Title: PER7 – Peroxidase 7 in Arabidopsis thaliana [Q9SY33]

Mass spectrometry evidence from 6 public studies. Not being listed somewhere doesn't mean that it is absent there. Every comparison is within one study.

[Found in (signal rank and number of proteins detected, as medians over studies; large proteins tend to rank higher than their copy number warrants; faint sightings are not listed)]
- root [#2600 of 7100 (2 studies, 2000 to 3200)]
- seedling [#4000 of 5800 (1 study)]

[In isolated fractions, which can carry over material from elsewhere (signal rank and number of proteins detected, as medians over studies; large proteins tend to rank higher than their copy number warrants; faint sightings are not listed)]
- root, plasma membrane [#610 of 4800 (1 study)]

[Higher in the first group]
- imbibed (48 h) vs after-ripened seeds, monosomal fraction, in seeds of Arabidopsis thaliana accession Col-0: quantified only in Col IM mono (n=3)
- 150 mM NaCl for 2 days vs untreated, in Col-0, in seedlings of Arabidopsis thaliana Col-0: quantified only in Col-0 salt (n=3)